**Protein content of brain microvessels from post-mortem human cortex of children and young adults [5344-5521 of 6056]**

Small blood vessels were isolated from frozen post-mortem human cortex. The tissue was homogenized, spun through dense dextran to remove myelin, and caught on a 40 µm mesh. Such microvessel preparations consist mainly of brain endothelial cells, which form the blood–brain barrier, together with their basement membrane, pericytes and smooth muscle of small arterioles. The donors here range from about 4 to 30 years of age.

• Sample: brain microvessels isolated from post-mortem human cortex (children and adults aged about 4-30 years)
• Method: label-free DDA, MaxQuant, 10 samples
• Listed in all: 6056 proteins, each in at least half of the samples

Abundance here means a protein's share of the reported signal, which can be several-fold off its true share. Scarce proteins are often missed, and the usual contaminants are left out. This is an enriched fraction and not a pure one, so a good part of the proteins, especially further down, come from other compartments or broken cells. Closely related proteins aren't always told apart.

| gene | protein | share (ppm) | detected in | known location |
| --- | --- | --- | --- | --- |
| PTP4A2 | Protein tyrosine phosphatase type IVA 2 | 0.91 | 7/10 | cell membrane and early endosome |
| MTPAP | Poly(A) RNA polymerase, mitochondrial | 0.91 | 8/10 | cytoplasm and mitochondrion |
| SLC52A3 | Solute carrier family 52, riboflavin transporter, member 3 | 0.91 | 5/10 | apical cell membrane and cell membrane |
| ZFPL1 | Zinc finger protein-like 1 | 0.91 | 8/10 | Golgi |
| KDM2A | Lysine-specific demethylase 2A | 0.91 | 6/10 | nucleus and nucleoplasm |
| RTN2 | Reticulon-2 | 0.91 | 8/10 | endoplasmic reticulum and sarcoplasmic reticulum membrane |
| TRAM2 | Translocating chain-associated membrane protein 2 | 0.91 | 8/10 | membrane |
| PXK | PX domain-containing protein kinase-like protein | 0.91 | 8/10 | cytoplasm and cell membrane |
| PIAS1 | E3 SUMO-protein ligase PIAS1 | 0.91 | 9/10 | nucleus and pml body |
| LMTK2 | Serine/threonine-protein kinase LMTK2 | 0.9 | 7/10 | membrane |
| RAB34 | Ras-related protein Rab-34 | 0.9 | 9/10 | cytoplasm and Golgi |
| UBE3B | Ubiquitin-protein ligase E3B | 0.9 | 6/10 | postsynaptic density |
| NMRK1 | Nicotinamide riboside kinase 1 | 0.9 | 9/10 |  |
| PHRF1 | PHD and RING finger domain-containing protein 1 | 0.9 | 7/10 |  |
| GMPS | GMP synthase [glutamine-hydrolyzing] | 0.9 | 7/10 | cytoplasm and cytosol |
| NEMF | Ribosome quality control complex subunit NEMF | 0.9 | 7/10 | cytoplasm and cytosol |
| CDYL2 | Chromodomain Y-like protein 2 | 0.9 | 7/10 | nucleus |
| CDS1 | Phosphatidate cytidylyltransferase 1 | 0.9 | 7/10 | endoplasmic reticulum |
| ATP13A3 | Polyamine-transporting ATPase 13A3 | 0.89 | 9/10 | recycling endosome membrane and early endosome membrane |
| HSPB7 | Heat shock protein beta-7 | 0.89 | 5/10 | cytoplasm and nucleus |
| MED8 | Mediator of RNA polymerase II transcription subunit 8 | 0.89 | 8/10 | nucleus |
| WWC3 | Protein WWC3 | 0.89 | 10/10 | cytoplasm and cytosol |
| INTS11 | Integrator complex subunit 11 | 0.89 | 10/10 | nucleus and cytoplasm |
| TLE5 | TLE family member 5 | 0.89 | 6/10 | nucleus |
| PRRC2C | Protein PRRC2C | 0.88 | 6/10 | cytoplasm and stress granule |
| EHMT1 | Histone-lysine N-methyltransferase EHMT1 | 0.88 | 8/10 | nucleus and chromosome |
| FLVCR2 | Choline/ethanolamine transporter FLVCR2 | 0.88 | 7/10 | cell membrane and mitochondrion |
| VMA21 | Vacuolar ATPase assembly integral membrane protein VMA21 | 0.88 | 7/10 | endoplasmic reticulum and cytoplasmic vesicle |
| LSM5 | U6 snRNA-associated Sm-like protein LSm5 | 0.88 | 6/10 | nucleus |
| FGD6 | FYVE, RhoGEF and PH domain-containing protein 6 | 0.88 | 7/10 | cytoplasm and cytoskeleton |
| NOTCH4 | Neurogenic locus notch homolog protein 4 | 0.88 | 9/10 | cell membrane and nucleus |
| BYSL | Bystin | 0.88 | 7/10 | cytoplasm and nucleus |
| NOC4L | Nucleolar complex protein 4 homolog | 0.87 | 8/10 | nucleus and nucleolus |
| TMEM243 | Transmembrane protein 243 | 0.87 | 5/10 | membrane |
| AP4M1 | AP-4 complex subunit mu-1 | 0.87 | 7/10 | Golgi and early endosome |
| DNAJB5 | DnaJ homolog subfamily B member 5 | 0.87 | 7/10 |  |
| ZFYVE1 | Zinc finger FYVE domain-containing protein 1 | 0.87 | 8/10 | Golgi and endoplasmic reticulum |
| MTMR12 | Myotubularin-related protein 12 | 0.87 | 8/10 | cytoplasm and sarcoplasmic reticulum |
| FBXO38 | F-box only protein 38 | 0.87 | 5/10 | cytoplasm and cytosol |
| HIRA | Protein HIRA | 0.87 | 7/10 | nucleus and pml body |
| WDR6 | tRNA (34-2'-O)-methyltransferase regulator WDR6 | 0.87 | 7/10 | cytoplasm |
| RPRD2 | Regulation of nuclear pre-mRNA domain-containing protein 2 | 0.86 | 5/10 |  |
| TAF6 | Transcription initiation factor TFIID subunit 6 | 0.86 | 6/10 | nucleus |
| ATP7B | Copper-transporting ATPase 2 | 0.86 | 6/10 | Golgi and late endosome |
| C5 | Complement C5 | 0.86 | 9/10 | secreted and target cell membrane |
| CACNA1B | Voltage-dependent N-type calcium channel subunit alpha-1B | 0.86 | 7/10 | membrane |
| IL17D | Interleukin-17D | 0.86 | 5/10 | secreted |
| SLC39A14 | Metal cation symporter ZIP14 | 0.86 | 7/10 | cell membrane and apical cell membrane |
| SIRT3 | NAD-dependent protein deacetylase sirtuin-3, mitochondrial | 0.86 | 5/10 | mitochondrion |
| LYZ | Lysozyme C | 0.86 | 5/10 | secreted |
| ADGRL3 | Latrophilin-3 | 0.85 | 6/10 |  |
| DCK | Deoxycytidine kinase | 0.85 | 7/10 | nucleus |
| TMEM126B | Complex I assembly factor TMEM126B, mitochondrial | 0.85 | 7/10 | mitochondrion |
| SETD1A | Histone-lysine N-methyltransferase SETD1A | 0.85 | 7/10 | nucleus and chromosome |
| AHSG | Alpha-2-HS-glycoprotein | 0.85 | 6/10 | secreted |
| BCAR3 | Breast cancer anti-estrogen resistance protein 3 | 0.85 | 8/10 | cytoplasm and cell junction |
| IDNK | Probable gluconokinase | 0.85 | 8/10 |  |
| EBNA1BP2 | Probable rRNA-processing protein EBP2 | 0.85 | 8/10 | nucleus and nucleolus |
| TFEB | Transcription factor EB | 0.85 | 10/10 | nucleus and cytoplasm |
| SEC22A | Vesicle-trafficking protein SEC22a | 0.85 | 8/10 | endoplasmic reticulum |
| ARRDC1 | Arrestin domain-containing protein 1 | 0.85 | 6/10 | cell membrane |
| SMYD2 | N-lysine methyltransferase SMYD2 | 0.85 | 8/10 | cytoplasm and cytosol |
| PRDM11 | PR domain-containing protein 11 | 0.84 | 5/10 |  |
| RMND1 | Required for meiotic nuclear division protein 1 homolog | 0.84 | 7/10 | mitochondrion |
| ARHGEF25 | Rho guanine nucleotide exchange factor 25 | 0.84 | 9/10 | cell membrane and cytoplasm |
| EVA1C | Protein eva-1 homolog C | 0.84 | 6/10 | membrane |
| REEP1 | Receptor expression-enhancing protein 1 | 0.84 | 7/10 | membrane and mitochondrion |
| ENSA | Alpha-endosulfine | 0.84 | 7/10 | cytoplasm |
| APOC4 | Apolipoprotein C-IV | 0.84 | 6/10 | secreted |
| YTHDF1 | YTH domain-containing family protein 1 | 0.84 | 8/10 | cytoplasm and p-body |
| POLR2J/POLR2J3/POLR2J2 | DNA-directed RNA polymerase II subunit RPB11-a | 0.84 | 6/10 | nucleus |
| VPS37C | Vacuolar protein sorting-associated protein 37C | 0.84 | 6/10 | late endosome membrane |
| LRIG1 | Leucine-rich repeats and immunoglobulin-like domains protein 1 | 0.84 | 6/10 | cell membrane |
| EXTL2 | Exostosin-like 2 | 0.84 | 10/10 | endoplasmic reticulum and secreted |
| DGKH | Diacylglycerol kinase eta | 0.83 | 6/10 | cytoplasm and cell membrane |
| ABHD5 | 1-acylglycerol-3-phosphate O-acyltransferase ABHD5 | 0.83 | 10/10 | cytoplasm and lipid droplet |
| UNC5A | Netrin receptor UNC5A | 0.83 | 8/10 | cell membrane and membrane raft |
| UFC1 | Ubiquitin-fold modifier-conjugating enzyme 1 | 0.83 | 5/10 |  |
| CLPX | ATP-dependent clpX-like chaperone, mitochondrial | 0.83 | 5/10 | mitochondrion |
| MFSD2A | Sodium-dependent lysophosphatidylcholine symporter 1 | 0.83 | 6/10 | cell membrane and endoplasmic reticulum |
| CCDC43 | Coiled-coil domain-containing protein 43 | 0.83 | 9/10 |  |
| KAT8 | Histone acetyltransferase KAT8 | 0.83 | 7/10 | nucleus and chromosome |
| MRPS5 | Small ribosomal subunit protein uS5m | 0.83 | 5/10 | mitochondrion |
| MSL2 | E3 ubiquitin-protein ligase MSL2 | 0.83 | 5/10 | nucleus and chromosome |
| SHPK | Sedoheptulokinase | 0.83 | 5/10 | cytoplasm |
| GRIK3 | Glutamate receptor ionotropic, kainate 3 | 0.83 | 7/10 | cell membrane and postsynaptic cell membrane |
| PIK3CA | Phosphatidylinositol 4,5-bisphosphate 3-kinase catalytic subunit alpha isoform | 0.83 | 7/10 |  |
| SZT2 | KICSTOR complex protein SZT2 | 0.83 | 8/10 | lysosome and peroxisome |
| SLC13A5 | Na(+)/citrate cotransporter | 0.83 | 8/10 | cell membrane |
| POMK | Protein O-mannose kinase | 0.82 | 6/10 | endoplasmic reticulum |
| FSD1L | FSD1-like protein | 0.82 | 10/10 |  |
| CEP192 | Centrosomal protein of 192 kDa | 0.82 | 8/10 | cytoplasm and cytoskeleton |
| ABHD17B | Alpha/beta hydrolase domain-containing protein 17B | 0.82 | 5/10 | cell membrane and recycling endosome membrane |
| DENR | Density-regulated protein | 0.82 | 7/10 | cytoplasm |
| PLTP | Phospholipid transfer protein | 0.82 | 10/10 | secreted and nucleus |
| VBP1 | Prefoldin subunit 3 | 0.82 | 5/10 | cytoplasm and nucleus |
| TIMM23 | Mitochondrial import inner membrane translocase subunit Tim23 | 0.82 | 5/10 | mitochondrion |
| PRKAG2 | 5'-AMP-activated protein kinase subunit gamma-2 | 0.81 | 7/10 |  |
| NIFK | MKI67 FHA domain-interacting nucleolar phosphoprotein | 0.81 | 7/10 | nucleus and nucleolus |
| ATXN3 | Ataxin-3 | 0.81 | 5/10 | nucleus and lysosome |
| SLC35F6 | Solute carrier family 35 member F6 | 0.81 | 5/10 | mitochondrion and lysosome |
| NUP42 | Nucleoporin NUP42 | 0.81 | 6/10 | nucleus and nuclear pore complex |
| ACOT8 | Acyl-coenzyme A thioesterase 8 | 0.81 | 6/10 | peroxisome |
| CTNNBIP1 | Beta-catenin-interacting protein 1 | 0.81 | 7/10 | cytoplasm and nucleus |
| DOK3 | Docking protein 3 | 0.81 | 7/10 | cytoplasm and cell membrane |
| RABGGTA | Geranylgeranyl transferase type-2 subunit alpha | 0.81 | 6/10 |  |
| COX15 | Heme A synthase COX15 | 0.8 | 8/10 | mitochondrion |
| POP1 | Ribonucleases P/MRP protein subunit POP1 | 0.8 | 8/10 | nucleus and nucleolus |
| PPEF1 | Serine/threonine-protein phosphatase with EF-hands 1 | 0.8 | 8/10 |  |
| TIMM22 | Mitochondrial import inner membrane translocase subunit Tim22 | 0.8 | 7/10 | mitochondrion |
| EPHA3 | Ephrin type-A receptor 3 | 0.8 | 6/10 | cell membrane and secreted |
| GPRASP2 | G-protein coupled receptor-associated sorting protein 2 | 0.8 | 9/10 |  |
| NEU4 | Sialidase-4 | 0.8 | 6/10 | cell membrane and endoplasmic reticulum |
| RPRD1B | Regulation of nuclear pre-mRNA domain-containing protein 1B | 0.8 | 7/10 | nucleus |
| PGLYRP2 | N-acetylmuramoyl-L-alanine amidase | 0.8 | 5/10 | secreted and membrane |
| FAM91A1 | Protein FAM91A1 | 0.8 | 6/10 | Golgi and cytoplasmic vesicle |
| GRK6 | G protein-coupled receptor kinase 6 | 0.79 | 5/10 | membrane |
| TBXA2R | Thromboxane A2 receptor | 0.79 | 5/10 | cell membrane |
| MYL4 | Myosin light chain 4 | 0.79 | 6/10 |  |
| TCF20 | Transcription factor 20 | 0.79 | 8/10 | nucleus |
| NAGA | Alpha-N-acetylgalactosaminidase | 0.79 | 9/10 | lysosome |
| PBX1 | Pre-B-cell leukemia transcription factor 1 | 0.79 | 6/10 | nucleus |
| TBP/TBPL2 | TATA-box-binding protein | 0.79 | 8/10 | nucleus |
| CDK5R2 | Cyclin-dependent kinase 5 activator 2 | 0.79 | 6/10 | cell membrane |
| CRBN | Protein cereblon | 0.78 | 8/10 | cytoplasm and nucleus |
| PRICKLE2 | Prickle-like protein 2 | 0.78 | 8/10 | nucleus |
| FEN1 | Flap endonuclease 1 | 0.78 | 6/10 | nucleus and nucleolus |
| SYNRG | Synergin gamma | 0.78 | 9/10 | cytoplasm and Golgi |
| HERC5 | E3 ISG15--protein ligase HERC5 | 0.78 | 7/10 | cytoplasm and perinuclear region |
| DDX47 | Probable ATP-dependent RNA helicase DDX47 | 0.78 | 7/10 | nucleus and nucleolus |
| HLA-DPA1 | HLA class II histocompatibility antigen, DP alpha 1 chain | 0.77 | 5/10 | cell membrane and endoplasmic reticulum |
| PAM | Peptidyl-glycine alpha-amidating monooxygenase | 0.77 | 5/10 | cytoplasmic vesicle and secretory vesicle membrane |
| NKRF | NF-kappa-B-repressing factor | 0.77 | 5/10 | nucleus and nucleolus |
| TSC22D4 | TSC22 domain family protein 4 | 0.77 | 6/10 | nucleus and cytoplasm |
| KCNJ8 | ATP-sensitive inward rectifier potassium channel 8 | 0.77 | 6/10 | membrane |
| EXOG | Nuclease EXOG, mitochondrial | 0.77 | 9/10 | mitochondrion |
| SPG21 | Maspardin | 0.77 | 7/10 | cytoplasm and cytosol |
| LPAR1 | Lysophosphatidic acid receptor 1 | 0.77 | 9/10 | cell surface and cell membrane |
| ADCYAP1R1 | Pituitary adenylate cyclase-activating polypeptide type I receptor | 0.77 | 5/10 | cell membrane |
| ANO8 | Anoctamin-8 | 0.76 | 6/10 | cell membrane |
| CNOT10 | CCR4-NOT transcription complex subunit 10 | 0.76 | 8/10 | cytoplasm and nucleus |
| BAX | Apoptosis regulator BAX | 0.76 | 7/10 | mitochondrion and cytoplasm |
| KDM5A | Lysine-specific demethylase 5A | 0.76 | 8/10 | nucleus and nucleolus |
| AKT2 | RAC-beta serine/threonine-protein kinase | 0.76 | 9/10 | cytoplasm and nucleus |
| DCPS | m7GpppX diphosphatase | 0.76 | 6/10 | cytoplasm and nucleus |
| MED20 | Mediator of RNA polymerase II transcription subunit 20 | 0.75 | 6/10 | nucleus |
| HAPLN3 | Hyaluronan and proteoglycan link protein 3 | 0.75 | 7/10 | secreted and extracellular space |
| TNIP2 | TNFAIP3-interacting protein 2 | 0.75 | 5/10 | cytoplasm and nucleus |
| NYNRIN | Protein NYNRIN | 0.75 | 7/10 | membrane |
| CDK16 | Cyclin-dependent kinase 16 | 0.75 | 7/10 | cytoplasm and cytoplasmic vesicle |
| STX2 | Syntaxin-2 | 0.75 | 7/10 | membrane |
| MPST | 3-mercaptopyruvate sulfurtransferase | 0.75 | 5/10 | cytoplasm and mitochondrion |
| MSH3 | DNA mismatch repair protein Msh3 | 0.75 | 7/10 |  |
| USF2 | Upstream stimulatory factor 2 | 0.74 | 6/10 | nucleus |
| TRAPPC2L | Trafficking protein particle complex subunit 2-like protein | 0.74 | 5/10 | cytoplasm and perinuclear region |
| KSR1 | Kinase suppressor of Ras 1 | 0.74 | 5/10 | cytoplasm and membrane |
| GPSM1 | G-protein-signaling modulator 1 | 0.74 | 8/10 | cytoplasm and cytosol |
| DEPTOR | DEP domain-containing mTOR-interacting protein | 0.74 | 6/10 | lysosome |
| POM121 | Nuclear envelope pore membrane protein POM 121 | 0.74 | 7/10 | nucleus and nuclear pore complex |
| LONP2 | Lon protease homolog 2, peroxisomal | 0.74 | 6/10 | peroxisome |
| PLPPR4 | Phospholipid phosphatase-related protein type 4 | 0.74 | 5/10 | postsynaptic density membrane |
| KCTD8 | BTB/POZ domain-containing protein KCTD8 | 0.74 | 9/10 | presynaptic cell membrane and postsynaptic cell membrane |
| DACH1 | Dachshund homolog 1 | 0.74 | 5/10 | nucleus |
| UBE2L3/UBE2L5 | Ubiquitin-conjugating enzyme E2 L3 | 0.74 | 5/10 | nucleus and cytoplasm |
| EEPD1 | Endonuclease/exonuclease/phosphatase family domain-containing protein 1 | 0.74 | 7/10 |  |
| PEX1 | Peroxisomal ATPase PEX1 | 0.74 | 8/10 | cytoplasm and cytosol |
| COL6A6 | Collagen alpha-6(VI) chain | 0.73 | 7/10 | secreted and extracellular space |
| ADO | 2-aminoethanethiol dioxygenase | 0.73 | 6/10 |  |
| SYK | Tyrosine-protein kinase SYK | 0.73 | 7/10 | cell membrane and cytoplasm |
| RPAP1 | RNA polymerase II-associated protein 1 | 0.73 | 9/10 | nucleus |
| SRPK1 | SRSF protein kinase 1 | 0.73 | 7/10 | cytoplasm and nucleus |
| KCND2 | A-type voltage-gated potassium channel KCND2 | 0.73 | 6/10 | cell membrane and cell projection |
| MRPS17 | Small ribosomal subunit protein uS17m | 0.73 | 6/10 | mitochondrion |
| CCZ1B/CCZ1 | Vacuolar fusion protein CCZ1 homolog B | 0.73 | 6/10 | lysosome |
| CACNB1 | Voltage-dependent L-type calcium channel subunit beta-1 | 0.73 | 5/10 | cell membrane and sarcolemma |
| SGMS1 | Phosphatidylcholine:ceramide cholinephosphotransferase 1 | 0.72 | 6/10 | Golgi |
| UBE2G2 | Ubiquitin-conjugating enzyme E2 G2 | 0.72 | 5/10 | endoplasmic reticulum and lipid droplet |
| PANK2 | Pantothenate kinase 2, mitochondrial | 0.72 | 6/10 | mitochondrion and nucleus |